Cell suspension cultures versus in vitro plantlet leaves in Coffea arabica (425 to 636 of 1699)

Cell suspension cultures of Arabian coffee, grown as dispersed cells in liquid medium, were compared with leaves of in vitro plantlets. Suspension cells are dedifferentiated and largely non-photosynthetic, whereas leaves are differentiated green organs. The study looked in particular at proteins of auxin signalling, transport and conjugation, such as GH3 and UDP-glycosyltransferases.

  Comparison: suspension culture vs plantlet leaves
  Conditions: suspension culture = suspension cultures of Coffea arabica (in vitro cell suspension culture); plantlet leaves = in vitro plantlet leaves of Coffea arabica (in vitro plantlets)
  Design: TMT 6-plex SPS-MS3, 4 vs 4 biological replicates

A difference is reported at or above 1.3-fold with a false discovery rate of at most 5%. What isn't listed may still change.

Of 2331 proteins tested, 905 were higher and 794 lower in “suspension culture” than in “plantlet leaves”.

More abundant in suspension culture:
{"gene_or_accession": "CDO98315", "name": "Glutamine synthetase nodule isozyme", "organism": "", "factor": "2.7×", "consistent_replicates": "4/4"}
{"gene_or_accession": "CDP20358", "name": "Probable aldo-keto reductase 2", "organism": "", "factor": "2.7×", "consistent_replicates": "4/4"}
{"gene_or_accession": "CDP01879", "name": "Alpha-mannosidase", "organism": "", "factor": "2.7×", "consistent_replicates": "4/4"}
{"gene_or_accession": "CDP16139", "name": "BURP domain-containing protein 3", "organism": "", "factor": "2.7×", "consistent_replicates": "4/4"}
{"gene_or_accession": "CDP07738", "name": "60S ribosomal protein L31", "organism": "", "factor": "2.7×", "consistent_replicates": "4/4"}
{"gene_or_accession": "CDP01360", "name": "Sterol carrier protein 2", "organism": "", "factor": "2.7×", "consistent_replicates": "4/4"}
{"gene_or_accession": "CDP13218", "name": "", "organism": "", "factor": "2.6×", "consistent_replicates": "4/4"}
{"gene_or_accession": "CDO97351", "name": "Fatty acid amide hydrolase", "organism": "", "factor": "2.6×", "consistent_replicates": "4/4"}
{"gene_or_accession": "CDP20599", "name": "Probable prolyl 4-hydroxylase 6", "organism": "", "factor": "2.6×", "consistent_replicates": "4/4"}
{"gene_or_accession": "CDP01938", "name": "Cytochrome P450 84A4", "organism": "", "factor": "2.6×", "consistent_replicates": "4/4"}
{"gene_or_accession": "CDP07813", "name": "", "organism": "", "factor": "2.6×", "consistent_replicates": "4/4"}
{"gene_or_accession": "CDP10698", "name": "Germin-like protein subfamily 1 member 14", "organism": "", "factor": "2.6×", "consistent_replicates": "4/4"}
{"gene_or_accession": "CDO97753", "name": "O-fucosyltransferase 29", "organism": "", "factor": "2.6×", "consistent_replicates": "4/4"}
{"gene_or_accession": "CDO99714", "name": "Probable dolichyl-diphosphooligosaccharide--protein glycosyltransferase subunit 3B", "organism": "", "factor": "2.6×", "consistent_replicates": "4/4"}
{"gene_or_accession": "CDP15639", "name": "", "organism": "", "factor": "2.6×", "consistent_replicates": "4/4"}
{"gene_or_accession": "CDO98640", "name": "", "organism": "", "factor": "2.6×", "consistent_replicates": "4/4"}
{"gene_or_accession": "CDP15353", "name": "Enolase", "organism": "", "factor": "2.6×", "consistent_replicates": "4/4"}
{"gene_or_accession": "CDP11240", "name": "", "organism": "", "factor": "2.6×", "consistent_replicates": "4/4"}
{"gene_or_accession": "CDP08979", "name": "", "organism": "", "factor": "2.6×", "consistent_replicates": "4/4"}
{"gene_or_accession": "CC-1", "name": "Cytochrome c", "organism": "Oryza sativa", "factor": "2.5×", "consistent_replicates": "4/4"}
{"gene_or_accession": "CDO98114", "name": "", "organism": "", "factor": "2.5×", "consistent_replicates": "4/4"}
{"gene_or_accession": "CDP08933", "name": "", "organism": "", "factor": "2.5×", "consistent_replicates": "4/4"}
{"gene_or_accession": "CDP04901", "name": "40S ribosomal protein S28", "organism": "", "factor": "2.5×", "consistent_replicates": "4/4"}
{"gene_or_accession": "CDP02978", "name": "3-oxoacyl-[acyl-carrier-protein] synthase 3 B, chloroplastic", "organism": "", "factor": "2.5×", "consistent_replicates": "4/4"}
{"gene_or_accession": "CDP13790", "name": "Glucan endo-1,3-beta-glucosidase 13", "organism": "", "factor": "2.5×", "consistent_replicates": "4/4"}
{"gene_or_accession": "CDP17955", "name": "Metacaspase-4", "organism": "", "factor": "2.5×", "consistent_replicates": "4/4"}
{"gene_or_accession": "CDO99410", "name": "3-ketoacyl-CoA thiolase 2, peroxisomal", "organism": "", "factor": "2.5×", "consistent_replicates": "4/4"}
{"gene_or_accession": "CDP02789", "name": "Ultraviolet-B receptor UVR8", "organism": "", "factor": "2.5×", "consistent_replicates": "4/4"}
{"gene_or_accession": "CDP03012", "name": "Monothiol glutaredoxin-S6", "organism": "", "factor": "2.5×", "consistent_replicates": "4/4"}
{"gene_or_accession": "CDP05141", "name": "Heat shock protein 83", "organism": "", "factor": "2.5×", "consistent_replicates": "4/4"}
{"gene_or_accession": "CDO97371", "name": "Methylmalonate-semialdehyde dehydrogenase [acylating], mitochondrial", "organism": "", "factor": "2.5×", "consistent_replicates": "4/4"}
{"gene_or_accession": "CDP12300", "name": "Malate dehydrogenase, chloroplastic", "organism": "", "factor": "2.5×", "consistent_replicates": "4/4"}
{"gene_or_accession": "CDP02057", "name": "", "organism": "", "factor": "2.5×", "consistent_replicates": "4/4"}
{"gene_or_accession": "CDP02505", "name": "", "organism": "", "factor": "2.5×", "consistent_replicates": "4/4"}
{"gene_or_accession": "CDP16161", "name": "Aspartate aminotransferase, cytoplasmic", "organism": "", "factor": "2.5×", "consistent_replicates": "4/4"}
{"gene_or_accession": "CDP14027", "name": "", "organism": "", "factor": "2.5×", "consistent_replicates": "4/4"}
{"gene_or_accession": "CDP10900", "name": "60S ribosomal protein L9", "organism": "", "factor": "2.5×", "consistent_replicates": "4/4"}
{"gene_or_accession": "CDP09126", "name": "17.5 kDa class I heat shock protein", "organism": "", "factor": "2.5×", "consistent_replicates": "4/4"}
{"gene_or_accession": "CDO96745", "name": "", "organism": "", "factor": "2.5×", "consistent_replicates": "4/4"}
{"gene_or_accession": "CDP06028", "name": "", "organism": "", "factor": "2.5×", "consistent_replicates": "4/4"}
{"gene_or_accession": "CDO97010", "name": "Purple acid phosphatase 2", "organism": "", "factor": "2.5×", "consistent_replicates": "4/4"}
{"gene_or_accession": "CDP01209", "name": "Adenine phosphoribosyltransferase 1, chloroplastic", "organism": "", "factor": "2.5×", "consistent_replicates": "4/4"}
{"gene_or_accession": "CDP01294", "name": "Oryzain beta chain", "organism": "", "factor": "2.4×", "consistent_replicates": "4/4"}
{"gene_or_accession": "CDP20044", "name": "Glycine-rich RNA-binding protein 3, mitochondrial", "organism": "", "factor": "2.4×", "consistent_replicates": "4/4"}
{"gene_or_accession": "CDP09752", "name": "Glutathione S-transferase T1", "organism": "", "factor": "2.4×", "consistent_replicates": "4/4"}
{"gene_or_accession": "CDO97586", "name": "Ubiquitin-like domain-containing CTD phosphatase", "organism": "", "factor": "2.4×", "consistent_replicates": "4/4"}
{"gene_or_accession": "CDP07054", "name": "", "organism": "", "factor": "2.4×", "consistent_replicates": "4/4"}
{"gene_or_accession": "CDP10299", "name": "", "organism": "", "factor": "2.4×", "consistent_replicates": "4/4"}
{"gene_or_accession": "CDP08801", "name": "Probable glycerol-3-phosphate acyltransferase 8", "organism": "", "factor": "2.4×", "consistent_replicates": "4/4"}
{"gene_or_accession": "CDP01966", "name": "Peroxidase 72", "organism": "", "factor": "2.4×", "consistent_replicates": "4/4"}
{"gene_or_accession": "CDO98285", "name": "Calnexin homolog", "organism": "", "factor": "2.4×", "consistent_replicates": "4/4"}
{"gene_or_accession": "CDO98878", "name": "", "organism": "", "factor": "2.4×", "consistent_replicates": "4/4"}
{"gene_or_accession": "CDP01541", "name": "ATP-dependent 6-phosphofructokinase 5, chloroplastic", "organism": "", "factor": "2.4×", "consistent_replicates": "4/4"}
{"gene_or_accession": "CDP04453", "name": "Pyrophosphate--fructose 6-phosphate 1-phosphotransferase subunit beta 2", "organism": "", "factor": "2.4×", "consistent_replicates": "4/4"}
{"gene_or_accession": "CDO99750", "name": "", "organism": "", "factor": "2.4×", "consistent_replicates": "4/4"}
{"gene_or_accession": "CDP03485", "name": "Probable hydroxyacylglutathione hydrolase 2, chloroplastic", "organism": "", "factor": "2.4×", "consistent_replicates": "4/4"}
{"gene_or_accession": "CDO99844", "name": "Pyruvate kinase 1, cytosolic", "organism": "", "factor": "2.4×", "consistent_replicates": "4/4"}
{"gene_or_accession": "CDP08010", "name": "Glutathione S-transferase U7", "organism": "", "factor": "2.4×", "consistent_replicates": "4/4"}
{"gene_or_accession": "CDP03636", "name": "", "organism": "", "factor": "2.4×", "consistent_replicates": "4/4"}
{"gene_or_accession": "CDP18240", "name": "Calreticulin", "organism": "", "factor": "2.4×", "consistent_replicates": "4/4"}
{"gene_or_accession": "CDP01688", "name": "Isocitrate dehydrogenase", "organism": "", "factor": "2.4×", "consistent_replicates": "4/4"}
{"gene_or_accession": "CDO98880", "name": "Probable alanine--tRNA ligase, chloroplastic/mitochondrial", "organism": "", "factor": "2.4×", "consistent_replicates": "4/4"}
{"gene_or_accession": "CDP15849", "name": "", "organism": "", "factor": "2.4×", "consistent_replicates": "4/4"}
{"gene_or_accession": "CDP01620", "name": "", "organism": "", "factor": "2.4×", "consistent_replicates": "4/4"}
{"gene_or_accession": "CDP03935", "name": "Peptidyl-prolyl cis-trans isomerase FKBP62", "organism": "", "factor": "2.4×", "consistent_replicates": "4/4"}
{"gene_or_accession": "CDP05326", "name": "", "organism": "", "factor": "2.4×", "consistent_replicates": "4/4"}
{"gene_or_accession": "CDP09056", "name": "Probable aldo-keto reductase 2", "organism": "", "factor": "2.4×", "consistent_replicates": "4/4"}
{"gene_or_accession": "CDP18230", "name": "", "organism": "", "factor": "2.4×", "consistent_replicates": "4/4"}
{"gene_or_accession": "CDP12982", "name": "Pyruvate kinase, cytosolic isozyme", "organism": "", "factor": "2.4×", "consistent_replicates": "4/4"}
{"gene_or_accession": "CDP08757", "name": "", "organism": "", "factor": "2.4×", "consistent_replicates": "4/4"}
{"gene_or_accession": "CDP08400", "name": "", "organism": "", "factor": "2.4×", "consistent_replicates": "4/4"}
{"gene_or_accession": "CDP04322", "name": "", "organism": "", "factor": "2.3×", "consistent_replicates": "4/4"}
{"gene_or_accession": "CDP05219", "name": "Membrane steroid-binding protein 2", "organism": "", "factor": "2.3×", "consistent_replicates": "4/4"}
{"gene_or_accession": "CDP18988", "name": "Cytochrome b-c1 complex subunit Rieske-2, mitochondrial", "organism": "", "factor": "2.3×", "consistent_replicates": "4/4"}
{"gene_or_accession": "CDP00037", "name": "60S ribosomal protein L23A", "organism": "", "factor": "2.3×", "consistent_replicates": "4/4"}
{"gene_or_accession": "CDP03316", "name": "Aspartate aminotransferase, cytoplasmic", "organism": "", "factor": "2.3×", "consistent_replicates": "4/4"}
{"gene_or_accession": "CDP15781", "name": "Probable inactive purple acid phosphatase 27", "organism": "", "factor": "2.3×", "consistent_replicates": "4/4"}
{"gene_or_accession": "CDP18990", "name": "", "organism": "", "factor": "2.3×", "consistent_replicates": "4/4"}
{"gene_or_accession": "CDO97225", "name": "", "organism": "", "factor": "2.3×", "consistent_replicates": "4/4"}
{"gene_or_accession": "CDP08764", "name": "60S ribosomal protein L9", "organism": "", "factor": "2.3×", "consistent_replicates": "4/4"}
{"gene_or_accession": "CDP13874", "name": "", "organism": "", "factor": "2.3×", "consistent_replicates": "4/4"}
{"gene_or_accession": "CDP04540", "name": "", "organism": "", "factor": "2.3×", "consistent_replicates": "4/4"}
{"gene_or_accession": "CDO97025", "name": "Diaminopimelate decarboxylase 1, chloroplastic", "organism": "", "factor": "2.3×", "consistent_replicates": "4/4"}
{"gene_or_accession": "CDP19334", "name": "Cinnamoyl-CoA reductase 1", "organism": "", "factor": "2.3×", "consistent_replicates": "4/4"}
{"gene_or_accession": "CDO97918", "name": "", "organism": "", "factor": "2.3×", "consistent_replicates": "4/4"}
{"gene_or_accession": "CDP21749", "name": "", "organism": "", "factor": "2.3×", "consistent_replicates": "4/4"}
{"gene_or_accession": "CDP01601", "name": "Probable mannitol dehydrogenase", "organism": "", "factor": "2.3×", "consistent_replicates": "4/4"}
{"gene_or_accession": "CDP13669", "name": "Uridine kinase-like protein 1, chloroplastic", "organism": "", "factor": "2.3×", "consistent_replicates": "4/4"}
{"gene_or_accession": "CDP04489", "name": "Cysteine proteinase inhibitor 1", "organism": "", "factor": "2.3×", "consistent_replicates": "4/4"}
{"gene_or_accession": "CDO97909", "name": "Chaperonin CPN60-like 2, mitochondrial", "organism": "", "factor": "2.3×", "consistent_replicates": "4/4"}
{"gene_or_accession": "GAPC2", "name": "Glyceraldehyde-3-phosphate dehydrogenase 2, cytosolic", "organism": "Zea mays", "factor": "2.3×", "consistent_replicates": "4/4"}
{"gene_or_accession": "CDP03787", "name": "", "organism": "", "factor": "2.3×", "consistent_replicates": "4/4"}
{"gene_or_accession": "CDO98244", "name": "Heat shock 70 kDa protein 4", "organism": "", "factor": "2.3×", "consistent_replicates": "4/4"}
{"gene_or_accession": "CDP06113", "name": "Probable glutathione S-transferase MSR-1", "organism": "", "factor": "2.3×", "consistent_replicates": "4/4"}
{"gene_or_accession": "CDP16105", "name": "", "organism": "", "factor": "2.3×", "consistent_replicates": "4/4"}
{"gene_or_accession": "CDO99869", "name": "", "organism": "", "factor": "2.3×", "consistent_replicates": "4/4"}
{"gene_or_accession": "CDO98221", "name": "40S ribosomal protein S12", "organism": "", "factor": "2.3×", "consistent_replicates": "4/4"}
{"gene_or_accession": "RPL10A", "name": "Large ribosomal subunit protein uL1", "organism": "Oryza sativa", "factor": "2.3×", "consistent_replicates": "4/4"}
{"gene_or_accession": "CDP05305", "name": "", "organism": "", "factor": "2.3×", "consistent_replicates": "4/4"}
{"gene_or_accession": "CDP01464", "name": "", "organism": "", "factor": "2.3×", "consistent_replicates": "4/4"}
{"gene_or_accession": "CDP17819", "name": "", "organism": "", "factor": "2.3×", "consistent_replicates": "4/4"}
{"gene_or_accession": "CDP12195", "name": "Luminal-binding protein 5", "organism": "", "factor": "2.3×", "consistent_replicates": "4/4"}
{"gene_or_accession": "CDP11143", "name": "", "organism": "", "factor": "2.3×", "consistent_replicates": "4/4"}
{"gene_or_accession": "CDP05162", "name": "rRNA 2'-O-methyltransferase fibrillarin 2", "organism": "", "factor": "2.3×", "consistent_replicates": "4/4"}
{"gene_or_accession": "CDP11376", "name": "Translation initiation factor IF-2, chloroplastic", "organism": "", "factor": "2.3×", "consistent_replicates": "4/4"}
{"gene_or_accession": "CDP07270", "name": "", "organism": "", "factor": "2.3×", "consistent_replicates": "4/4"}

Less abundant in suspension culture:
{"id": "CDP04248", "name": "", "organism": "", "factor": "6.8×", "consistent_replicates": "4/4"}
{"id": "CDP06951", "name": "Flagellar radial spoke protein 5", "organism": "", "factor": "6.8×", "consistent_replicates": "4/4"}
{"id": "CDO98975", "name": "", "organism": "", "factor": "6.7×", "consistent_replicates": "4/4"}
{"id": "CDP01431", "name": "Epidermis-specific secreted glycoprotein EP1", "organism": "", "factor": "6.7×", "consistent_replicates": "4/4"}
{"id": "CDP15072", "name": "CBBY-like protein", "organism": "", "factor": "6.6×", "consistent_replicates": "4/4"}
{"id": "CDP07415", "name": "ATP sulfurylase 2", "organism": "", "factor": "6.6×", "consistent_replicates": "4/4"}
{"id": "CDP05663", "name": "CSC1-like protein ERD4", "organism": "", "factor": "6.6×", "consistent_replicates": "4/4"}
{"id": "CDO96855", "name": "Probable complex I intermediate-associated protein 30", "organism": "", "factor": "6.6×", "consistent_replicates": "4/4"}
{"id": "CDP12275", "name": "Photosynthetic NDH subunit of subcomplex B 4, chloroplastic", "organism": "", "factor": "6.6×", "consistent_replicates": "4/4"}
{"id": "rpl2-B", "name": "Large ribosomal subunit protein uL2cy", "organism": "Coffea arabica", "factor": "6.5×", "consistent_replicates": "4/4"}
{"id": "CDP04188", "name": "", "organism": "", "factor": "6.5×", "consistent_replicates": "4/4"}
{"id": "CDP07288", "name": "Catalase isozyme 3", "organism": "", "factor": "6.4×", "consistent_replicates": "4/4"}
{"id": "CDP20928", "name": "", "organism": "", "factor": "6.4×", "consistent_replicates": "4/4"}
{"id": "CDP15690", "name": "Pectin acetylesterase 8", "organism": "", "factor": "6.4×", "consistent_replicates": "4/4"}
{"id": "CDP20451", "name": "Cytochrome P450 71A4", "organism": "", "factor": "6.3×", "consistent_replicates": "4/4"}
{"id": "CDP07308", "name": "", "organism": "", "factor": "6.3×", "consistent_replicates": "4/4"}
{"id": "CDO98271", "name": "", "organism": "", "factor": "6.3×", "consistent_replicates": "4/4"}
{"id": "CDP19374", "name": "Ribulose-phosphate 3-epimerase, chloroplastic", "organism": "", "factor": "6.2×", "consistent_replicates": "4/4"}
{"id": "CDP02680", "name": "", "organism": "", "factor": "6.2×", "consistent_replicates": "4/4"}
{"id": "CDP19840", "name": "Trans-resveratrol di-O-methyltransferase", "organism": "", "factor": "6.1×", "consistent_replicates": "4/4"}
{"id": "CDP11110", "name": "Probable ribose-5-phosphate isomerase 3, chloroplastic", "organism": "", "factor": "6.1×", "consistent_replicates": "4/4"}
{"id": "CDP04687", "name": "Magnesium-chelatase subunit ChlI, chloroplastic", "organism": "", "factor": "6.1×", "consistent_replicates": "4/4"}
{"id": "CDP20257", "name": "Thioredoxin X, chloroplastic", "organism": "", "factor": "6×", "consistent_replicates": "4/4"}
{"id": "CDO98083", "name": "D-glycerate 3-kinase, chloroplastic", "organism": "", "factor": "6×", "consistent_replicates": "4/4"}
{"id": "CDP05278", "name": "Alpha-L-fucosidase 1", "organism": "", "factor": "6×", "consistent_replicates": "4/4"}
{"id": "CDP05870", "name": "Peptidyl-prolyl cis-trans isomerase CYP37, chloroplastic", "organism": "", "factor": "6×", "consistent_replicates": "4/4"}
{"id": "CDP07338", "name": "", "organism": "", "factor": "6×", "consistent_replicates": "4/4"}
{"id": "CDP00574", "name": "", "organism": "", "factor": "5.9×", "consistent_replicates": "4/4"}
{"id": "atpF", "name": "ATP synthase subunit b, chloroplastic", "organism": "Coffea arabica", "factor": "5.9×", "consistent_replicates": "4/4"}
{"id": "CDP11674", "name": "Uncharacterized protein At1g32220, chloroplastic", "organism": "", "factor": "5.9×", "consistent_replicates": "4/4"}
{"id": "CDP09100", "name": "D-xylose-proton symporter-like 3, chloroplastic", "organism": "", "factor": "5.9×", "consistent_replicates": "4/4"}
{"id": "CDO99815", "name": "Malate dehydrogenase", "organism": "", "factor": "5.9×", "consistent_replicates": "4/4"}
{"id": "CDP06512", "name": "", "organism": "", "factor": "5.8×", "consistent_replicates": "4/4"}
{"id": "HSP70-7", "name": "Heat shock 70 kDa protein 7, chloroplastic", "organism": "Arabidopsis thaliana", "factor": "5.7×", "consistent_replicates": "4/4"}
{"id": "CDP07058", "name": "UDP-glycosyltransferase 86A1", "organism": "", "factor": "5.7×", "consistent_replicates": "4/4"}
{"id": "CDP04181", "name": "Probable membrane-associated 30 kDa protein, chloroplastic", "organism": "", "factor": "5.7×", "consistent_replicates": "4/4"}
{"id": "CDP11872", "name": "", "organism": "", "factor": "5.6×", "consistent_replicates": "4/4"}
{"id": "CDP16439", "name": "Peroxidase 12", "organism": "", "factor": "5.6×", "consistent_replicates": "4/4"}
{"id": "CDO96854", "name": "Protein HIGH CHLOROPHYLL FLUORESCENCE PHENOTYPE 173, chloroplastic", "organism": "", "factor": "5.6×", "consistent_replicates": "4/4"}
{"id": "CDP11479", "name": "", "organism": "", "factor": "5.6×", "consistent_replicates": "4/4"}
{"id": "CDP07461", "name": "", "organism": "", "factor": "5.6×", "consistent_replicates": "4/4"}
{"id": "rps7-A", "name": "Small ribosomal subunit protein uS7cz/uS7cy", "organism": "Coffea arabica", "factor": "5.5×", "consistent_replicates": "4/4"}
{"id": "psbA", "name": "Photosystem II protein D1", "organism": "Coffea arabica", "factor": "5.5×", "consistent_replicates": "4/4"}
{"id": "CDO98117", "name": "Monothiol glutaredoxin-S15, mitochondrial", "organism": "", "factor": "5.5×", "consistent_replicates": "4/4"}
{"id": "CDO98234", "name": "Protein LOW PSII ACCUMULATION 3, chloroplastic", "organism": "", "factor": "5.5×", "consistent_replicates": "4/4"}
{"id": "psbB", "name": "Photosystem II CP47 reaction center protein", "organism": "Ranunculus macranthus", "factor": "5.5×", "consistent_replicates": "4/4"}
{"id": "CDP00161", "name": "2-methylene-furan-3-one reductase", "organism": "", "factor": "5.4×", "consistent_replicates": "4/4"}
{"id": "CDP05950", "name": "", "organism": "", "factor": "5.4×", "consistent_replicates": "4/4"}
{"id": "CDP15100", "name": "", "organism": "", "factor": "5.4×", "consistent_replicates": "4/4"}
{"id": "CDP05207", "name": "Transmembrane ascorbate ferrireductase 1", "organism": "", "factor": "5.3×", "consistent_replicates": "4/4"}
{"id": "CDP16244", "name": "Thaumatin-like protein", "organism": "", "factor": "5.3×", "consistent_replicates": "4/4"}
{"id": "CDP05641", "name": "Photosystem I reaction center subunit psaK, chloroplastic", "organism": "", "factor": "5.3×", "consistent_replicates": "4/4"}
{"id": "CDP18584", "name": "", "organism": "", "factor": "5.3×", "consistent_replicates": "4/4"}
{"id": "CDP07263", "name": "Protein PLASTID MOVEMENT IMPAIRED 1", "organism": "", "factor": "5.3×", "consistent_replicates": "4/4"}
{"id": "CDP04950", "name": "", "organism": "", "factor": "5.3×", "consistent_replicates": "4/4"}
{"id": "CDP02689", "name": "", "organism": "", "factor": "5.3×", "consistent_replicates": "4/4"}
{"id": "CDP04419", "name": "Aminomethyltransferase, mitochondrial", "organism": "", "factor": "5.2×", "consistent_replicates": "4/4"}
{"id": "CDO98516", "name": "", "organism": "", "factor": "5.2×", "consistent_replicates": "4/4"}
{"id": "CDP21533", "name": "", "organism": "", "factor": "5.2×", "consistent_replicates": "4/4"}
{"id": "CDP18853", "name": "Protein TIC 55, chloroplastic", "organism": "", "factor": "5.2×", "consistent_replicates": "4/4"}
{"id": "CDP16744", "name": "Cytochrome b-c1 complex subunit Rieske, mitochondrial", "organism": "", "factor": "5.2×", "consistent_replicates": "4/4"}
{"id": "CDP14020", "name": "Phosphoinositide phospholipase C 2", "organism": "", "factor": "5.2×", "consistent_replicates": "4/4"}
{"id": "CDP00974", "name": "Tubulin alpha chain", "organism": "", "factor": "5.1×", "consistent_replicates": "4/4"}
{"id": "CDP15888", "name": "Trans-resveratrol di-O-methyltransferase", "organism": "", "factor": "5.1×", "consistent_replicates": "4/4"}
{"id": "CDP07788", "name": "Carotenoid 9,10(9',10')-cleavage dioxygenase 1", "organism": "", "factor": "5.1×", "consistent_replicates": "4/4"}
{"id": "GAPA1", "name": "Glyceraldehyde-3-phosphate dehydrogenase GAPA1, chloroplastic", "organism": "Arabidopsis thaliana", "factor": "5.1×", "consistent_replicates": "4/4"}
{"id": "CDO97277", "name": "", "organism": "", "factor": "5.1×", "consistent_replicates": "4/4"}
{"id": "CDP07127", "name": "Beta-galactosidase 8", "organism": "", "factor": "5×", "consistent_replicates": "4/4"}
{"id": "rbcL", "name": "Ribulose bisphosphate carboxylase large chain", "organism": "Casuarina equisetifolia", "factor": "5×", "consistent_replicates": "4/4"}
{"id": "CDP06465", "name": "Bifunctional monothiol glutaredoxin-S16, chloroplastic", "organism": "", "factor": "5×", "consistent_replicates": "4/4"}
{"id": "CDP10617", "name": "", "organism": "", "factor": "5×", "consistent_replicates": "4/4"}
{"id": "CDO98174", "name": "Protein AUXIN RESPONSE 4", "organism": "", "factor": "4.9×", "consistent_replicates": "4/4"}
{"id": "CDO98378", "name": "Beta-glucosidase 44", "organism": "", "factor": "4.9×", "consistent_replicates": "4/4"}
{"id": "CDP02499", "name": "Triacylglycerol lipase OBL1", "organism": "", "factor": "4.9×", "consistent_replicates": "4/4"}
{"id": "CDP07266", "name": "", "organism": "", "factor": "4.9×", "consistent_replicates": "4/4"}
{"id": "CDO99039", "name": "Linoleate 9S-lipoxygenase 5", "organism": "", "factor": "4.9×", "consistent_replicates": "4/4"}
{"id": "TUFB1", "name": "Elongation factor Tu, chloroplastic", "organism": "Glycine max", "factor": "4.9×", "consistent_replicates": "4/4"}
{"id": "CDP14430", "name": "", "organism": "", "factor": "4.8×", "consistent_replicates": "4/4"}
{"id": "CDP21374", "name": "", "organism": "", "factor": "4.8×", "consistent_replicates": "4/4"}
{"id": "CDO97682", "name": "", "organism": "", "factor": "4.8×", "consistent_replicates": "4/4"}
{"id": "P05414", "name": "Glycolate oxidase", "organism": "Spinacia oleracea", "factor": "4.8×", "consistent_replicates": "4/4"}
{"id": "CDP13257", "name": "", "organism": "", "factor": "4.8×", "consistent_replicates": "4/4"}
{"id": "CDP07342", "name": "Thioredoxin-like protein CDSP32, chloroplastic", "organism": "", "factor": "4.8×", "consistent_replicates": "4/4"}
{"id": "CDO98268", "name": "Ribulose bisphosphate carboxylase/oxygenase activase, chloroplastic", "organism": "", "factor": "4.8×", "consistent_replicates": "4/4"}
{"id": "CDO98662", "name": "Probable plastid-lipid-associated protein 8, chloroplastic", "organism": "", "factor": "4.8×", "consistent_replicates": "4/4"}
{"id": "CDP15352", "name": "Peroxiredoxin-2E, chloroplastic", "organism": "", "factor": "4.7×", "consistent_replicates": "4/4"}
{"id": "CDO99239", "name": "Probable voltage-gated potassium channel subunit beta", "organism": "", "factor": "4.7×", "consistent_replicates": "4/4"}
{"id": "CDP16793", "name": "", "organism": "", "factor": "4.7×", "consistent_replicates": "4/4"}
{"id": "CDP00367", "name": "", "organism": "", "factor": "4.7×", "consistent_replicates": "4/4"}
{"id": "CDO99512", "name": "Dormancy-associated protein homolog 1", "organism": "", "factor": "4.7×", "consistent_replicates": "4/4"}
{"id": "CDP05165", "name": "Sec-independent protein translocase protein TATB, chloroplastic", "organism": "", "factor": "4.7×", "consistent_replicates": "4/4"}
{"id": "CDP08357", "name": "", "organism": "", "factor": "4.7×", "consistent_replicates": "4/4"}
{"id": "CDP19504", "name": "Aspartyl protease family protein At5g10770", "organism": "", "factor": "4.7×", "consistent_replicates": "4/4"}
{"id": "CDP16490", "name": "Heat shock 70 kDa protein, mitochondrial", "organism": "", "factor": "4.7×", "consistent_replicates": "4/4"}
{"id": "CDP16812", "name": "Red chlorophyll catabolite reductase, chloroplastic", "organism": "", "factor": "4.6×", "consistent_replicates": "4/4"}
{"id": "CDP14556", "name": "Glycerate dehydrogenase", "organism": "", "factor": "4.6×", "consistent_replicates": "4/4"}
{"id": "CDP03681", "name": "2-methyl-6-phytyl-1,4-hydroquinone methyltransferase, chloroplastic", "organism": "", "factor": "4.6×", "consistent_replicates": "4/4"}
{"id": "CDP13468", "name": "", "organism": "", "factor": "4.6×", "consistent_replicates": "4/4"}
{"id": "CDP00289", "name": "Hypersensitive-induced response protein 1", "organism": "", "factor": "4.6×", "consistent_replicates": "4/4"}
{"id": "CDP03683", "name": "Probable histone H2A variant 1", "organism": "", "factor": "4.6×", "consistent_replicates": "4/4"}
{"id": "CDP00020", "name": "", "organism": "", "factor": "4.6×", "consistent_replicates": "4/4"}
{"id": "CDP16053", "name": "Uncharacterized oxidoreductase At1g06690, chloroplastic", "organism": "", "factor": "4.4×", "consistent_replicates": "4/4"}
{"id": "CDP00215", "name": "IAA-amino acid hydrolase ILR1-like 2", "organism": "", "factor": "4.4×", "consistent_replicates": "4/4"}
{"id": "CDP08269", "name": "UDP-sulfoquinovose synthase, chloroplastic", "organism": "", "factor": "4.4×", "consistent_replicates": "4/4"}
{"id": "CDP10586", "name": "33 kDa ribonucleoprotein, chloroplastic", "organism": "", "factor": "4.4×", "consistent_replicates": "4/4"}
{"id": "CDP08969", "name": "Histone H4", "organism": "", "factor": "4.4×", "consistent_replicates": "4/4"}